# Eeig1 (Early estrogen-induced gene 1 protein) in Mus musculus

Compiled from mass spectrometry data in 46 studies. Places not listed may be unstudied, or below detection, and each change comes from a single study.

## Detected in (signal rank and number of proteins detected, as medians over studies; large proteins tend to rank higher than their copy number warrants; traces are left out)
• γδT17 cells  #1400 of 6100 (1 study)
• naive CD4+ T cells  #2400 of 4200 (2 studies, 1700 to 3200)
• T-cell blasts  #2400 of 4100 (1 study)
• osteoclasts  #2400 of 3400 (1 study)
• CD4+ T cells  #3700 of 7200 (4 studies, 3100 to 4800)
• Th2 cells  #4000 of 7200 (2 studies, 3300 to 4600)
• naive CD8+ T cells  #3300 of 4700 (2 studies, 3000 to 3500)
• cytotoxic T cells  #4000 of 6700 (2 studies, 3600 to 4400)
• T cells  #4500 of 7400 (1 study)
• cerebral cortex  #4300 of 6800 (2 studies, 3500 to 5200)
• striatum  #5000 of 8800 (1 study)
• testis  #5100 of 8400 (3 studies, 4700 to 5200)
• hippocampus  #4600 of 6800 (3 studies, 4000 to 5100)
• lymph node T cells  #4700 of 7000 (1 study)
• CD8+ T cells  #4900 of 7400 (4 studies, 4000 to 5300)
• thalamus  #5600 of 8800 (1 study)
• BV-2 cells  #5600 of 8100 (1 study)
• brain  #6400 of 9700 (2 studies)
• kidney  #6800 of 11000 (1 study)
• liver  #7100 of 11000 (1 study)

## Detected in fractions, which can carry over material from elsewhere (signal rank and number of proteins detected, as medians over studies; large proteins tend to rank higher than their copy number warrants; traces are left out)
• T-cell blasts, T-cell immunological synaptosomes  #530 of 3300 (1 study)

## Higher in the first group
• 4 weeks vs 1 week of age, in brain of C57BL/6J mice: 2.6x (n=9)
• high-fat diet vs normal chow diet, in interscapular brown adipose tissue of mice: 1.4x (n=4)
• LPS (24 h) vs untreated, in wild type cells, in immortalized adult-derived mouse microglial (IMG) cells: 1.5x (n=3)
• LPS (24 h) vs untreated, in Kdm5b knockout cells, in immortalized adult-derived mouse microglial (IMG) cells: 1.7x (n=3)
• CDAHFD vs regular chow, in liver of mice: 1.6x (n=6)
• tirapazamine-resistant subline (kept in 5 µM tirapazamine) vs parental line, in mouse MH22a hepatoma cells: 1.5x (n=3)

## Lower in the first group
• activated vs naive, in primary B cells from mouse lymph nodes: quantified only in Naive (n=3)
• LPS and IL-4 (24 h) vs naive, in CD19+ B cells sorted from lymph nodes of adult C57BL/6 mice: 1.8x (n=3)
• anti-CD40 + IL-4 (40 h) vs naive, in B cells purified from lymph nodes of adult C57BL/6 mice: 2.7x (n=3)
• anti-IgM (40 h) vs naive, in B cells purified from lymph nodes of adult C57BL/6 mice: 5.1x (n=3)
• anti-IgM + anti-CD40 + IL-4 (40 h) vs naive, in B cells purified from lymph nodes of adult C57BL/6 mice: 8.5x (n=3)
• anti-IgM + IL-4 (40 h) vs naive, in B cells purified from lymph nodes of adult C57BL/6 mice: 5.4x (n=3)
• Compound 27 Elovl1 inhibitor (7 days) vs vehicle, in membrane fraction of bone marrow cells from INR leukemic mice co-cultured with bone marrow endothelial cells: 2.1x (n=3)
• CD3/CD28 activation for 24 h vs non-stimulated, empty vector, in primary CD4+ T cells from mice transduced with an empty vector: 3.6x (n=4)
• CD3/CD28 activation for 48 h vs non-stimulated, empty vector, in primary CD4+ T cells from mice transduced with an empty vector: 3.3x (n=4)
• CD3/CD28 stimulation for 48 h vs not stimulated, Foxk1 knockout, in CD8+ T cells from wild-type mice: 4.2x (n=4)
• wild-type C. rodentium-attached cells (6 dpi) vs uninfected, in EpCAM+ colonic epithelial cells sorted from distal colon of C57BL/6 mice: 1.6x (n=3)
• CRM12 C. rodentium-attached cells (6 dpi) vs uninfected, in EpCAM+ colonic epithelial cells sorted from distal colon of C57BL/6 mice: 1.4x (n=3)
• Usp30 knockout vs wild type, IL-2 maintained, in in vitro activated cytotoxic T lymphocytes from mouse, maintained in IL-2: 1.7x (n=4)
• Usp30 knockout vs wild type, both restimulated with anti-CD3 for 4.5 h plus cycloheximide, in in vitro activated cytotoxic T lymphocytes from mouse, maintained in IL-2: 1.6x (n=4)
• CMTR1 conditional knockout (Emx1-Cre) vs wild type, in hippocampus of 10-week-old male mice: 1.3x (n=4)
• Tmed6 knockdown vs control, in mouse MIN6 pancreatic beta-cells: 1.9x (n=4)
• IL-1β and IL-23 (psoriatic) vs IL-7 alone (homeostatic), in in vitro-expanded IL-17-producing γδ T cells from mouse lymph nodes: 1.6x (n=12)

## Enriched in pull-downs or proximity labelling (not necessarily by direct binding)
• anti-DDX41 pull-down from wild-type vs IgG control pull-down, in anti-DDX41 or IgG immunoprecipitates from mouse retina: quantified only in WT DDX41 IP (n=4)

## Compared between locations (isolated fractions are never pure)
• TIS vs parental cell lysate, in Mus musculus T-cell blasts: 21x higher (n=3)
• exosomes vs parental cell lysate, in Mus musculus T-cell blasts: 9.6x higher (n=3)
• TIS vs parental cell lysate, in Mus musculus T-cell blasts: 16x higher (n=3)
• exosomes vs parental cell lysate, in Mus musculus T-cell blasts: 3.2x higher (n=3)

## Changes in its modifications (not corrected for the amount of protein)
• S252 phosphorylation (Q78T81): insulin (100 nM, 10 min) vs no insulin, in control cells, in mouse 3T3-L1 adipocytes differentiated in culture: 2.6x higher (n=6)
• S252 phosphorylation (Q78T81): insulin (100 nM, 10 min) vs no insulin, in MPQ-treated cells, in mouse 3T3-L1 adipocytes differentiated in culture: 5x higher (n=4)
• S252 phosphorylation (Q78T81): insulin (100 nM, 10 min) vs no insulin, in antimycin A-treated cells, in mouse 3T3-L1 adipocytes differentiated in culture: 1.9x higher (n=4)
• S252 phosphorylation (Q78T81): dexamethasone vs untreated, both insulin-stimulated, in mouse 3T3-L1 adipocytes differentiated in culture: 7.7x lower (n=4)